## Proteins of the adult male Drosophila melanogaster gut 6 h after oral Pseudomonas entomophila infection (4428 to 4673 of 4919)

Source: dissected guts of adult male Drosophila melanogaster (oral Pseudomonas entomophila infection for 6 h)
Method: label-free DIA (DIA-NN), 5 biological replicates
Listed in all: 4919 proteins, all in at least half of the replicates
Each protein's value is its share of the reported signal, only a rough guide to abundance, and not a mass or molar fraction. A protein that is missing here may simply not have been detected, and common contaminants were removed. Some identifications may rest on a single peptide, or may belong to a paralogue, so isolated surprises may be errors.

| rank | gene | protein id | description | matched species | share (ppm) | found in |
| --- | --- | --- | --- | --- | --- | --- |
| 4428 | Pu | P48596 | GTP cyclohydrolase 1 | Drosophila melanogaster | 7.2 | 5/5 |
| 4429 | RnrL | P48591 | Ribonucleoside-diphosphate reductase large subunit | Drosophila melanogaster | 7.2 | 3/5 |
| 4430 | CG14230 | Q9VWD4 | Probable RNA-binding protein CG14230 | Drosophila melanogaster | 7.2 | 5/5 |
| 4431 | PIG-X | A0A0B4LES9 | Phosphatidylinositol-glycan biosynthesis class X protein | Drosophila melanogaster | 7.2 | 5/5 |
| 4432 | Dmel\CG1847 | A0A6H2EG45 | Uncharacterized protein, isoform D | Drosophila melanogaster | 7.2 | 5/5 |
| 4433 | Trpm | A8DYE2 | Transient receptor potential cation channel trpm | Drosophila melanogaster | 7.2 | 5/5 |
| 4434 | Dmel\CG4537 | Q9VL77 | Cysteine-rich PDZ-binding protein | Drosophila melanogaster | 7.1 | 5/5 |
| 4435 | Nup35 | Q9VWS2 | Nucleoporin Nup35 | Drosophila melanogaster | 7.1 | 5/5 |
| 4436 | CG12096 | Q9VYG1 | 26S proteasome non-ATPase regulatory subunit 5 | Drosophila melanogaster | 7.1 | 5/5 |
| 4437 | Vps53 | Q9VQY8 | Vacuolar protein sorting-associated protein 53 homolog | Drosophila melanogaster | 7.1 | 5/5 |
| 4438 | CG8202 | Q9VHM2 | VPS35 endosomal protein sorting factor-like | Drosophila melanogaster | 7.1 | 5/5 |
| 4439 | HtrA2 | Q9VFJ3 | Serine protease HTRA2, mitochondrial | Drosophila melanogaster | 7.1 | 4/5 |
| 4440 | Adf1 | P05552 | Transcription factor Adf-1 | Drosophila melanogaster | 7.1 | 3/5 |
| 4441 | ATPsynbetaL | Q8T4C4 | ATP synthase subunit beta | Drosophila melanogaster | 7.1 | 3/5 |
| 4442 | Dmel\CG14857 | Q9VFG0 | MFS domain-containing protein | Drosophila melanogaster | 7.1 | 4/5 |
| 4443 | Dmel\CG9921 | Q9VXH4 | RE16337p | Drosophila melanogaster | 7.1 | 4/5 |
| 4444 | Dmel\CG1628 | Q7KVQ8 | Uncharacterized protein, isoform B | Drosophila melanogaster | 7.1 | 5/5 |
| 4445 | GlcAT-I | O97422 | Galactosylgalactosylxylosylprotein 3-beta-glucuronosyltransferase I | Drosophila melanogaster | 7 | 5/5 |
| 4446 | Dmel\CG42354 | M9PHV4 | Uncharacterized protein, isoform F | Drosophila melanogaster | 7 | 5/5 |
| 4447 | Dbp73D | P26802 | Probable ATP-dependent RNA helicase Dbp73D | Drosophila melanogaster | 7 | 4/5 |
| 4448 | Dmel\CG2931 | Q9VND7 | RNA-binding protein 42 | Drosophila melanogaster | 7 | 5/5 |
| 4449 | ubiG | Q1IDA6 | Ubiquinone biosynthesis O-methyltransferase | Pseudomonas entomophila | 7 | 5/5 |
| 4450 | Rcd1 | A0A0B4KF25 | Reduction in Cnn dots 1, isoform E | Drosophila melanogaster | 7 | 5/5 |
| 4451 | Dmel\CG6340 | Q9VXU3 | GH25653p | Drosophila melanogaster | 6.9 | 5/5 |
| 4452 | red | Q961C8 | LD22649p | Drosophila melanogaster | 6.9 | 4/5 |
| 4453 | SWIP | Q9VXH9 | WASH complex subunit 4 | Drosophila melanogaster | 6.9 | 5/5 |
| 4454 | dve | Q9W268 | Defective proventriculus, isoform A | Drosophila melanogaster | 6.9 | 5/5 |
| 4455 | Mys45A | Q7KKH3 | Protein SDA1 homolog | Drosophila melanogaster | 6.9 | 5/5 |
| 4456 | ptch | A1Z830 | 28S rRNA (uridine-N(3))-methyltransferase | Drosophila melanogaster | 6.9 | 3/5 |
| 4457 | Cmtr1 | Q9W4N2 | Cap-specific mRNA (nucleoside-2'-O-)-methyltransferase 1 | Drosophila melanogaster | 6.9 | 5/5 |
| 4458 | Dmel\CG1143 | Q9VZZ1 | Uncharacterized protein, isoform A | Drosophila melanogaster | 6.8 | 3/5 |
| 4459 | XNP | Q9GQN5 | Transcriptional regulator ATRX homolog | Drosophila melanogaster | 6.8 | 5/5 |
| 4460 | Dmel\CG7139 | Q9XZ11 | Smr domain-containing protein | Drosophila melanogaster | 6.8 | 5/5 |
| 4461 | Acbp1 | Q9VLS4 | Acyl-CoA binding protein 1, isoform A | Drosophila melanogaster | 6.8 | 5/5 |
| 4462 | MFS1 | Q8MMD6 | Major facilitator superfamily transporter 1 | Drosophila melanogaster | 6.8 | 5/5 |
| 4463 | Dmel\CG2260 | Q9W3K3 | LD41718p | Drosophila melanogaster | 6.8 | 5/5 |
| 4464 | anon-WO0140519.212 | Q9VE97 | GH14048p | Drosophila melanogaster | 6.8 | 3/5 |
| 4465 | Dmel\CG14219 | Q9VWG5 | NRF domain-containing protein | Drosophila melanogaster | 6.8 | 3/5 |
| 4466 | alr | Q1I2V7 | Alanine racemase | Pseudomonas entomophila | 6.8 | 4/5 |
| 4467 | panB2 | Q1I4P2 | 3-methyl-2-oxobutanoate hydroxymethyltransferase 2 | Pseudomonas entomophila | 6.8 | 3/5 |
| 4468 | miple2 | M9PDI0 | Midkine and pleiotrophin 2, isoform D | Drosophila melanogaster | 6.8 | 3/5 |
| 4469 | heph | A0A0B4K6W9 | Hephaestus, isoform Y | Drosophila melanogaster | 6.7 | 4/5 |
| 4470 | S6kII | Q9VR61 | Non-specific serine/threonine protein kinase | Drosophila melanogaster | 6.7 | 5/5 |
| 4471 | yellow-b | Q9VJI5 | Protein yellow | Drosophila melanogaster | 6.7 | 5/5 |
| 4472 | Met75Ca | Q9V449 | MET75Ca protein | Drosophila melanogaster | 6.7 | 3/5 |
| 4473 | BORCS5 | Q9VYT1 | BLOC-1-related complex subunit 5 | Drosophila melanogaster | 6.7 | 5/5 |
| 4474 | Nt5c | A1Z7V9 | FI20020p1 | Drosophila melanogaster | 6.7 | 5/5 |
| 4475 | Evi5 | Q9VYY9 | Ecotropic viral integration site 5 ortholog | Drosophila melanogaster | 6.7 | 5/5 |
| 4476 | FER | P18106 | Tyrosine-protein kinase Fer | Drosophila melanogaster | 6.6 | 5/5 |
| 4477 | Golgin84 | Q8SZ63 | Golgin-84 | Drosophila melanogaster | 6.6 | 5/5 |
| 4478 | Dmel\CG2794 | Q9VPR3 | PfkB domain-containing protein | Drosophila melanogaster | 6.6 | 5/5 |
| 4479 | Plp | Q400N2 | Pericentrin-like protein, isoform F | Drosophila melanogaster | 6.6 | 4/5 |
| 4480 | CAH9 | Q9VB76 | Carbonic anhydrase | Drosophila melanogaster | 6.6 | 5/5 |
| 4481 | Smurf | Q9V853 | E3 ubiquitin-protein ligase Smurf1 | Drosophila melanogaster | 6.6 | 4/5 |
| 4482 | CG13923 | Q9W081 | AT01075p | Drosophila melanogaster | 6.6 | 5/5 |
| 4483 | PGRP-LE | Q9VXN9 | Peptidoglycan-recognition protein LE | Drosophila melanogaster | 6.6 | 5/5 |
| 4484 | mt:ND4L | P18934 | NADH-ubiquinone oxidoreductase chain 4L | Drosophila melanogaster | 6.6 | 5/5 |
| 4485 | EloA | Q9VCP0 | Transcription elongation factor B polypeptide 3 | Drosophila melanogaster | 6.6 | 5/5 |
| 4486 | Wdr33 | Q9VNG2 | LD24014p | Drosophila melanogaster | 6.6 | 5/5 |
| 4487 | rsmH | Q1I5B0 | Ribosomal RNA small subunit methyltransferase H | Pseudomonas entomophila | 6.6 | 4/5 |
| 4488 | GH20028p | Q9VCB7 | NFX1-type zinc finger-containing protein 1 | Drosophila melanogaster | 6.5 | 5/5 |
| 4489 | Drice | O01382 | Caspase drICE | Drosophila melanogaster | 6.5 | 5/5 |
| 4490 | CG11935 | A0A4D6K2Q0 | palmitoyl-protein hydrolase | Drosophila melanogaster | 6.5 | 3/5 |
| 4491 | CG6482 | Q9VGY2 | Peptide deformylase | Drosophila melanogaster | 6.5 | 5/5 |
| 4492 | Adgf-C | Q9VFS0 | Adenosine deaminase | Drosophila melanogaster | 6.5 | 4/5 |
| 4493 | rapA | Q1IDS5 | RNA polymerase-associated protein RapA | Pseudomonas entomophila | 6.5 | 3/5 |
| 4494 | Mpv17 | Q9V492 | Mitochondrial inner membrane protein Mpv17 | Drosophila melanogaster | 6.5 | 5/5 |
| 4495 | bru2 | Q0E8R3 | Bruno 2, isoform E | Drosophila melanogaster | 6.5 | 5/5 |
| 4496 | lolB | Q1IEY4 | Outer-membrane lipoprotein LolB | Pseudomonas entomophila | 6.5 | 4/5 |
| 4497 | Dmel\CG8372 | Q8IPG2 | LP11186p | Drosophila melanogaster | 6.5 | 4/5 |
| 4498 | Vps15 | Q9VHH2 | Non-specific serine/threonine protein kinase | Drosophila melanogaster | 6.5 | 5/5 |
| 4499 | klar | Q9Y0E4 | Klarsicht protein | Drosophila melanogaster | 6.4 | 5/5 |
| 4500 | ima | Q7K4J7 | LD36653p | Drosophila melanogaster | 6.4 | 5/5 |
| 4501 | Dmel\CG6415 | Q9VKR4 | Aminomethyltransferase | Drosophila melanogaster | 6.4 | 4/5 |
| 4502 | Dph1 | Q9VTM2 | 2-(3-amino-3-carboxypropyl)histidine synthase subunit 1 | Drosophila melanogaster | 6.4 | 5/5 |
| 4503 | CG5134 | E1JGK8 | Uncharacterized protein, isoform A | Drosophila melanogaster | 6.4 | 5/5 |
| 4504 | Spn27A | Q9V3N1 | Serine protease inhibitor 27A | Drosophila melanogaster | 6.4 | 4/5 |
| 4505 | mdlc | Q9VDP8 | CG4973 protein | Drosophila melanogaster | 6.4 | 5/5 |
| 4506 | Oatp58Da | Q9W271 | Solute carrier organic anion transporter family member | Drosophila melanogaster | 6.4 | 5/5 |
| 4507 | Hcs | A0A0B4LGM5 | Holocarboxylase synthetase, isoform C | Drosophila melanogaster | 6.4 | 5/5 |
| 4508 | Taf6 | P49847 | Transcription initiation factor TFIID subunit 6 | Drosophila melanogaster | 6.4 | 5/5 |
| 4509 | ZnT35C | Q9V471 | RE54080p | Drosophila melanogaster | 6.4 | 4/5 |
| 4510 | Elys | Q9VWE6 | Protein ELYS homolog | Drosophila melanogaster | 6.3 | 5/5 |
| 4511 | CG6136 | Q9VF71 | Copper homeostasis protein cutC homolog | Drosophila melanogaster | 6.3 | 4/5 |
| 4512 | Dmel\CG6479 | Q9VVF4 | FI08815p | Drosophila melanogaster | 6.3 | 4/5 |
| 4513 | l(2)k05819 | Q9VQZ1 | Lethal (2) k05819, isoform A | Drosophila melanogaster | 6.3 | 5/5 |
| 4514 | SerRS-m | Q9VF85 | Serine--tRNA ligase | Drosophila melanogaster | 6.3 | 5/5 |
| 4515 | CG13512 | Q9W219 | GEO12575p1 | Drosophila melanogaster | 6.3 | 5/5 |
| 4516 | CG3641 | Q9VFF2 | FI01402p | Drosophila melanogaster | 6.2 | 5/5 |
| 4517 | GAPsec | Q9VSM8 | TBC1 domain family member 13 | Drosophila melanogaster | 6.2 | 5/5 |
| 4518 | Dmel\CG17883 | Q9W5H8 | RE60063p | Drosophila melanogaster | 6.2 | 5/5 |
| 4519 | hob | Q9VZS7 | Protein hobbit | Drosophila melanogaster | 6.2 | 4/5 |
| 4520 | Argp | Q8ING6 | Acid phosphatase | Drosophila melanogaster | 6.2 | 5/5 |
| 4521 | Dmel\CG42497 | E1JGR3 | GEO02620p1 | Drosophila melanogaster | 6.2 | 5/5 |
| 4522 | Asph | A0A0B4KFS5 | Aspartyl beta-hydroxylase, isoform L | Drosophila melanogaster | 6.2 | 5/5 |
| 4523 | Sry-delta | P07664 | Serendipity locus protein delta | Drosophila melanogaster | 6.2 | 5/5 |
| 4524 | Not10 | Q9V3G6 | CCR4-NOT transcription complex subunit 10 | Drosophila melanogaster | 6.2 | 5/5 |
| 4525 | Pop2 | X2JCC3 | Poly(A)-specific ribonuclease | Drosophila melanogaster | 6.2 | 5/5 |
| 4526 | Dmel\CG18744 | Q9I7K7 | Arrestin_C domain-containing protein | Drosophila melanogaster | 6.2 | 5/5 |
| 4527 | mraY | Q1I5B5 | Phospho-N-acetylmuramoyl-pentapeptide-transferase | Pseudomonas entomophila | 6.2 | 5/5 |
| 4528 | Wdr59 | Q9VKK2 | GATOR2 complex protein Wdr59 | Drosophila melanogaster | 6.2 | 5/5 |
| 4529 | LSm3 | Q8IMX8 | U6 snRNA-associated Sm-like protein LSm3 | Drosophila melanogaster | 6.1 | 4/5 |
| 4530 | ATPW | A1ZAA9 | ATP synthase subunit s, mitochondrial | Drosophila melanogaster | 6.1 | 5/5 |
| 4531 | Lamtor2 | Q9V8I2 | Ragulator complex protein LAMTOR2 homolog | Drosophila melanogaster | 6 | 4/5 |
| 4532 | Als2 | Q9VNZ8 | Alsin homolog | Drosophila melanogaster | 6 | 5/5 |
| 4533 | isoQC | Q86PD7 | Glutaminyl-peptide cyclotransferase | Drosophila melanogaster | 6 | 5/5 |
| 4534 | Pyroxd1 | Q9VIP2 | Pyridine nucleotide-disulfide oxidoreductase domain-containing protein 1 | Drosophila melanogaster | 6 | 5/5 |
| 4535 | CG31177 | Q9VD85 | Aminopeptidase | Drosophila melanogaster | 6 | 5/5 |
| 4536 | Trax | Q9VF77 | FI16517p1 | Drosophila melanogaster | 6 | 3/5 |
| 4537 | Dmel\CG14174 | Q9VT39 | DUF4477 domain-containing protein | Drosophila melanogaster | 6 | 4/5 |
| 4538 | Dmel\CG17249 | Q9W0B6 | LD14179p | Drosophila melanogaster | 6 | 4/5 |
| 4539 | Dmel\CG32708 | Q9W394 | Activator of basal transcription 1 | Drosophila melanogaster | 6 | 5/5 |
| 4540 | moaC | Q1I574 | Cyclic pyranopterin monophosphate synthase | Pseudomonas entomophila | 6 | 4/5 |
| 4541 | Zw10 | Q9W4X9 | Centromere/kinetochore protein zw10 | Drosophila melanogaster | 6 | 5/5 |
| 4542 | PR72 | Q9I7J1 | MIP22305p | Drosophila melanogaster | 6 | 5/5 |
| 4543 | Dmel\CG6833 | Q9VUC3 | RNA exonuclease 4 | Drosophila melanogaster | 5.9 | 5/5 |
| 4544 | queF | Q1I7F9 | NADPH-dependent 7-cyano-7-deazaguanine reductase | Pseudomonas entomophila | 5.9 | 3/5 |
| 4545 | homer | Q0E8S7 | Homer, isoform E | Drosophila melanogaster | 5.9 | 4/5 |
| 4546 | anon-WO0140519.78 | Q7K2U6 | GH07855p | Drosophila melanogaster | 5.9 | 3/5 |
| 4547 | gshA | Q1IGL1 | Glutamate--cysteine ligase | Pseudomonas entomophila | 5.9 | 5/5 |
| 4548 | Dmel\CG5196 | Q9VG80 | Palmitoyltransferase | Drosophila melanogaster | 5.9 | 5/5 |
| 4549 | Dmel\CG1946 | A1Z739 | Acyltransferase | Drosophila melanogaster | 5.9 | 3/5 |
| 4550 | PSEEN2299 | Q1IB54 | UPF0502 protein PSEEN2299 | Pseudomonas entomophila | 5.9 | 4/5 |
| 4551 | Dmel\CG1572 | Q9VYX8 | LD04844p | Drosophila melanogaster | 5.9 | 4/5 |
| 4552 | CG8414 | A1ZA92 | Polynucleotide 5'-hydroxyl-kinase NOL9 | Drosophila melanogaster | 5.8 | 5/5 |
| 4553 | Atg1 | Q8MQJ7 | Non-specific serine/threonine protein kinase | Drosophila melanogaster | 5.8 | 5/5 |
| 4554 | Spn75F | Q3HKQ3 | Male accessory gland protein | Drosophila melanogaster | 5.8 | 4/5 |
| 4555 | Dmel\CG13295 | Q9VRT6 | RE27477p | Drosophila melanogaster | 5.8 | 3/5 |
| 4556 | CG17926 | M9NFP8 | Uncharacterized protein, isoform H | Drosophila melanogaster | 5.8 | 5/5 |
| 4557 | R5_2R:11947059..11948303 | Q7K4L9 | LD33689p | Drosophila melanogaster | 5.8 | 5/5 |
| 4558 | Nop17l | Q0E9G3 | Protein kintoun | Drosophila melanogaster | 5.8 | 4/5 |
| 4559 | Timm29 | Q9W4R8 | RE03721p | Drosophila melanogaster | 5.8 | 5/5 |
| 4560 | exex | Q9VSC2 | Extra-extra | Drosophila melanogaster | 5.8 | 4/5 |
| 4561 | Ube3a | Q9VTH1 | HECT-type E3 ubiquitin transferase | Drosophila melanogaster | 5.8 | 5/5 |
| 4562 | hemC | Q1I316 | Porphobilinogen deaminase | Pseudomonas entomophila | 5.8 | 3/5 |
| 4563 | mldr | Q9W413 | Mitochondrial ribonuclease P catalytic subunit | Drosophila melanogaster | 5.8 | 4/5 |
| 4564 | cue | Q95RU0 | Protein cueball | Drosophila melanogaster | 5.8 | 4/5 |
| 4565 | darP | Q1IEC3 | Dual-action ribosomal maturation protein DarP | Pseudomonas entomophila | 5.8 | 5/5 |
| 4566 | CSN5 | Q9XZ58 | COP9 signalosome complex subunit 5 | Drosophila melanogaster | 5.8 | 5/5 |
| 4567 | CG8473 | M9PEP7 | Chitin-binding type-2 domain-containing protein | Drosophila melanogaster | 5.8 | 4/5 |
| 4568 | PH4alphaPV | Q8T5S8 | Procollagen-proline 4-dioxygenase | Drosophila melanogaster | 5.8 | 3/5 |
| 4569 | Dmel\CG14205 | Q9VWG4 | NRF domain-containing protein | Drosophila melanogaster | 5.7 | 3/5 |
| 4570 | astD | Q1I6Z5 | N-succinylglutamate 5-semialdehyde dehydrogenase | Pseudomonas entomophila | 5.7 | 4/5 |
| 4571 | HDAC4 | M9PHQ2 | Histone deacetylase | Drosophila melanogaster | 5.7 | 5/5 |
| 4572 | Dmel\CG8892 | Q7K4I5 | UBX domain-containing protein 7 | Drosophila melanogaster | 5.7 | 5/5 |
| 4573 | Cyp4s3 | Q9VXY0 | Probable cytochrome P450 4s3 | Drosophila melanogaster | 5.6 | 4/5 |
| 4574 | Dmel\CG14095 | Q9VVZ4 | Uncharacterized protein | Drosophila melanogaster | 5.6 | 5/5 |
| 4575 | Dmel\CG14696 | Q9VGU7 | Arrestin_C domain-containing protein | Drosophila melanogaster | 5.6 | 3/5 |
| 4576 | Dmel\CG6607 | Q9VC66 | Protein phosphatase 1 regulatory subunit 21 | Drosophila melanogaster | 5.6 | 5/5 |
| 4577 | anon-35Fc | Q9V3I6 | Transmembrane protein 147 | Drosophila melanogaster | 5.6 | 4/5 |
| 4578 | dbe | Q9VPU8 | KRR1 small subunit processome component homolog | Drosophila melanogaster | 5.6 | 5/5 |
| 4579 | sud1 | Q9I7H9 | Prolyl 3-hydroxylase sudestada1 | Drosophila melanogaster | 5.6 | 5/5 |
| 4580 | eIF4H2 | Q9VA45 | Eukaryotic translation initiation factor 4H2, isoform A | Drosophila melanogaster | 5.6 | 3/5 |
| 4581 | anon-21Cb | Q9VPM7 | IP13529p | Drosophila melanogaster | 5.6 | 5/5 |
| 4582 | OtopLb | Q9VQN3 | GH01206p | Drosophila melanogaster | 5.6 | 5/5 |
| 4583 | Ctns | Q9VCR7 | Cystinosin | Drosophila melanogaster | 5.6 | 5/5 |
| 4584 | mRNA-cap | Q9VY44 | mRNA-capping enzyme | Drosophila melanogaster | 5.5 | 5/5 |
| 4585 | sle | Q8INM3 | Protein slender lobes | Drosophila melanogaster | 5.5 | 4/5 |
| 4586 | Ssu72 | Q9VWE4 | RNA polymerase II subunit A C-terminal domain phosphatase SSU72 | Drosophila melanogaster | 5.5 | 5/5 |
| 4587 | NELF-B | Q9Y113 | Negative elongation factor B | Drosophila melanogaster | 5.5 | 4/5 |
| 4588 | bs33f06.y1 | A1Z9T6 | Uncharacterized protein | Drosophila melanogaster | 5.5 | 3/5 |
| 4589 | Dmel\CG17834 | Q9VLJ4 | FI04485p | Drosophila melanogaster | 5.5 | 4/5 |
| 4590 | Herp | Q9VLW9 | Homocysteine-induced endoplasmic reticulum protein, isoform A | Drosophila melanogaster | 5.5 | 5/5 |
| 4591 | CG11945 | Q9VCH2 | Shootin-1 | Drosophila melanogaster | 5.4 | 5/5 |
| 4592 | Dmel\CG32820 | Q8I0K9 | LD08455p | Drosophila melanogaster | 5.4 | 5/5 |
| 4593 | Dmel\CG3358 | Q7JUN9 | Deoxyribonuclease TATDN1 | Drosophila melanogaster | 5.4 | 5/5 |
| 4594 | Trc8 | Q7KRW1 | Protein TRC8 homolog | Drosophila melanogaster | 5.4 | 5/5 |
| 4595 | Rhau | Q8SWT2 | RNA helicase | Drosophila melanogaster | 5.4 | 3/5 |
| 4596 | RhoGAP16F | X2JCF3 | Rho GTPase activating protein at 16F, isoform E | Drosophila melanogaster | 5.4 | 5/5 |
| 4597 | l(2)37Cb | Q9VIZ3 | RNA helicase | Drosophila melanogaster | 5.4 | 4/5 |
| 4598 | Dmel\CG17919 | Q9VI09 | GH14494p | Drosophila melanogaster | 5.3 | 3/5 |
| 4599 | PCID2 | Q9VTL1 | PCI domain-containing protein 2 homolog | Drosophila melanogaster | 5.3 | 5/5 |
| 4600 | TH1 | Q24134 | Negative elongation factor D | Drosophila melanogaster | 5.3 | 5/5 |
| 4601 | Vps37B | Q9VN88 | LD45836p | Drosophila melanogaster | 5.3 | 5/5 |
| 4602 | puf | Q9VC56 | Ubiquitin carboxyl-terminal hydrolase puf | Drosophila melanogaster | 5.3 | 5/5 |
| 4603 | Cht9 | Q9W2M5 | Chitinase 9 | Drosophila melanogaster | 5.3 | 4/5 |
| 4604 | Dmel\CG10600 | B7YZX6 | Uncharacterized protein, isoform B | Drosophila melanogaster | 5.3 | 5/5 |
| 4605 | mbt | Q9VXE5 | Serine/threonine-protein kinase PAK mbt | Drosophila melanogaster | 5.3 | 4/5 |
| 4606 | minC | Q1IDE2 | Probable septum site-determining protein MinC | Pseudomonas entomophila | 5.3 | 5/5 |
| 4607 | Eglp2 | A0A0C4DHF9 | Entomoglyceroporin 2, isoform C | Drosophila melanogaster | 5.3 | 3/5 |
| 4608 | Dus2 | Q9VY45 | Dihydrouridine synthase 2, isoform A | Drosophila melanogaster | 5.3 | 4/5 |
| 4609 | Mvd | Q9VXQ3 | Diphosphomevalonate decarboxylase | Drosophila melanogaster | 5.2 | 3/5 |
| 4610 | Idgf5 | Q8T0R7 | Chitinase-like protein Idgf5 | Drosophila melanogaster | 5.2 | 5/5 |
| 4611 | PIG-O | A1ZB84 | GPI ethanolamine phosphate transferase 3 | Drosophila melanogaster | 5.2 | 5/5 |
| 4612 | Ankrd49 | Q9V3Y0 | Ankyrin repeat domain-containing protein 49 | Drosophila melanogaster | 5.2 | 3/5 |
| 4613 | yki | Q45VV3 | Transcriptional coactivator yorkie | Drosophila melanogaster | 5.2 | 4/5 |
| 4614 | rig | Q86BY9 | Gem-associated protein 5 | Drosophila melanogaster | 5.2 | 4/5 |
| 4615 | REPTOR | Q9VC61 | Protein CREBRF homolog | Drosophila melanogaster | 5.2 | 5/5 |
| 4616 | Jhbp13 | Q9VK12 | GH20621p | Drosophila melanogaster | 5.2 | 5/5 |
| 4617 | Sf3b6 | Q9VRV7 | Splicing factor 3B subunit 6 | Drosophila melanogaster | 5.1 | 5/5 |
| 4618 | Dmel\CG9372 | Q9VW19 | Phenoloxidase-activating factor 2 | Drosophila melanogaster | 5.1 | 5/5 |
| 4619 | Dmel\CG14830 | Q9VS39 | FI19525p1 | Drosophila melanogaster | 5.1 | 4/5 |
| 4620 | anon-38C.22 | Q9W5U8 | Uncharacterized protein, isoform A | Drosophila melanogaster | 5.1 | 3/5 |
| 4621 | wls | Q95ST2 | Protein wntless | Drosophila melanogaster | 5.1 | 5/5 |
| 4622 | Pitslre | Q9VPC0 | Serine/threonine-protein kinase PITSLRE | Drosophila melanogaster | 5.1 | 4/5 |
| 4623 | Dmel\CG4554 | Q9W246 | DRIM domain-containing protein | Drosophila melanogaster | 5.1 | 5/5 |
| 4624 | bon | A0A0B4KGE5 | Bonus, isoform C | Drosophila melanogaster | 5.1 | 5/5 |
| 4625 | raskol | Q8T498 | Ras GTPase-activating protein raskol | Drosophila melanogaster | 5.1 | 4/5 |
| 4626 | PheRS-m | O16129 | Probable phenylalanine--tRNA ligase, mitochondrial | Drosophila melanogaster | 5.1 | 5/5 |
| 4627 | Dmel\CG14883 | Q9VEU9 | FI21838p1 | Drosophila melanogaster | 5.1 | 5/5 |
| 4628 | Ptp99A | P35832 | Tyrosine-protein phosphatase 99A | Drosophila melanogaster | 5 | 5/5 |
| 4629 | Ibf2 | Q9VHG6 | Insulator binding factor 2 | Drosophila melanogaster | 5 | 5/5 |
| 4630 | Cht6 | M9NDS9 | Chitinase 6, isoform C | Drosophila melanogaster | 5 | 5/5 |
| 4631 | Ctu1 | Q7JWW5 | Cytoplasmic tRNA 2-thiolation protein 1 | Drosophila melanogaster | 5 | 5/5 |
| 4632 | Ppcdc | Q8MKK3 | Phosphopantothenoylcysteine decarboxylase | Drosophila melanogaster | 5 | 5/5 |
| 4633 | santa-maria | Q9VM10 | Scavenger receptor acting in neural tissue and majority of rhodopsin is absent, isoform A | Drosophila melanogaster | 5 | 5/5 |
| 4634 | mof | O02193 | Histone acetyltransferase MOF | Drosophila melanogaster | 5 | 5/5 |
| 4635 | Sur-8 | Q9VEK6 | Leucine-rich repeat protein soc-2 homolog | Drosophila melanogaster | 5 | 5/5 |
| 4636 | Asun | Q9VEX5 | Protein asunder | Drosophila melanogaster | 5 | 5/5 |
| 4637 | Dmel\CG3589 | Q9W106 | Peroxisomal leader peptide-processing protease | Drosophila melanogaster | 5 | 5/5 |
| 4638 | CG6645 | Q9VT79 | Uncharacterized protein | Drosophila melanogaster | 5 | 4/5 |
| 4639 | Cog3 | Q961G1 | Conserved oligomeric Golgi complex subunit 3 | Drosophila melanogaster | 5 | 5/5 |
| 4640 | bun | Q24523 | Protein bunched, class 2/F/G isoform | Drosophila melanogaster | 5 | 4/5 |
| 4641 | CT41369 | Q9VX70 | IP12247p | Drosophila melanogaster | 5 | 3/5 |
| 4642 | Top3alpha | Q9NG98 | DNA topoisomerase 3-alpha | Drosophila melanogaster | 5 | 4/5 |
| 4643 | CG14318 | A0A0B4K6L3 | Uncharacterized protein, isoform C | Drosophila melanogaster | 4.9 | 5/5 |
| 4644 | CG4622 | Q2PE14 | Zinc finger CCHC domain-containing protein 8 homolog | Drosophila melanogaster | 4.9 | 5/5 |
| 4645 | CG9645 | Q8ING0 | Peptidase S1 domain-containing protein | Drosophila melanogaster | 4.9 | 5/5 |
| 4646 | lbk | A1ZAB1 | Lambik | Drosophila melanogaster | 4.9 | 3/5 |
| 4647 | Mnn1 | Q9VM47 | Menin | Drosophila melanogaster | 4.9 | 4/5 |
| 4648 | mTerf5 | Q9VEB4 | Transcription termination factor 5, mitochondrial | Drosophila melanogaster | 4.9 | 5/5 |
| 4649 | anon-WO0140519.73 | Q9V3P4 | CG7953 protein | Drosophila melanogaster | 4.9 | 5/5 |
| 4650 | Taf3 | Q9V4D4 | TBP-associated factor 3 | Drosophila melanogaster | 4.8 | 5/5 |
| 4651 | IntS1 | Q9W1C5 | Integrator complex subunit 1 | Drosophila melanogaster | 4.8 | 4/5 |
| 4652 | Pcf11 | A1Z9W4 | Pre-mRNA cleavage complex 2 protein Pcf11 | Drosophila melanogaster | 4.8 | 5/5 |
| 4653 | PIG-M | Q9W2E4 | GPI mannosyltransferase 1 | Drosophila melanogaster | 4.8 | 3/5 |
| 4654 | SmF | Q24297 | Small nuclear ribonucleoprotein F | Drosophila melanogaster | 4.8 | 3/5 |
| 4655 | ArgRS-m | Q8SXK2 | Arginine--tRNA ligase | Drosophila melanogaster | 4.8 | 5/5 |
| 4656 | yellow-f2 | Q9VG08 | L-dopachrome tautomerase yellow-f2 | Drosophila melanogaster | 4.8 | 3/5 |
| 4657 | Mco4 | Q9VX11 | Multicopper oxidase 4 | Drosophila melanogaster | 4.7 | 5/5 |
| 4658 | HP5 | Q9VYY7 | Heterochromatin protein 5, isoform B | Drosophila melanogaster | 4.7 | 5/5 |
| 4659 | fra | A1Z920 | FI24025p1 | Drosophila melanogaster | 4.7 | 4/5 |
| 4660 | CG8745 | Q9VU95 | Alanine--glyoxylate aminotransferase 2-like | Drosophila melanogaster | 4.7 | 4/5 |
| 4661 | Ssl1 | Q9VNP8 | General transcription factor IIH subunit | Drosophila melanogaster | 4.7 | 4/5 |
| 4662 | abitram | Q9VFR1 | Protein Abitram | Drosophila melanogaster | 4.7 | 3/5 |
| 4663 | Bap170 | A1Z6M0 | Brahma associated protein 170kD | Drosophila melanogaster | 4.6 | 3/5 |
| 4664 | CG10500 | Q8SY25 | RE05944p | Drosophila melanogaster | 4.6 | 5/5 |
| 4665 | hisI | Q1I3S7 | Phosphoribosyl-AMP cyclohydrolase | Pseudomonas entomophila | 4.6 | 3/5 |
| 4666 | trpB | Q1IH20 | Tryptophan synthase beta chain | Pseudomonas entomophila | 4.6 | 3/5 |
| 4667 | Shc | Q9V3C8 | DShc protein | Drosophila melanogaster | 4.6 | 5/5 |
| 4668 | BcDNA:GM08588 | Q8IRE5 | RH23915p | Drosophila melanogaster | 4.6 | 4/5 |
| 4669 | nuoI | Q1I7Z3 | NADH-quinone oxidoreductase subunit I | Pseudomonas entomophila | 4.6 | 5/5 |
| 4670 | mthl3 | Q9V818 | Probable G-protein coupled receptor Mth-like 3 | Drosophila melanogaster | 4.6 | 3/5 |
| 4671 | CG6693 | Q9VGR7 | J domain-containing protein CG6693 | Drosophila melanogaster | 4.5 | 5/5 |
| 4672 | EG:171E4.4 | Q9W569 | GEO08311p1 | Drosophila melanogaster | 4.5 | 3/5 |
| 4673 | Dmel\CG10465 | Q7JZ62 | RE57120p | Drosophila melanogaster | 4.5 | 4/5 |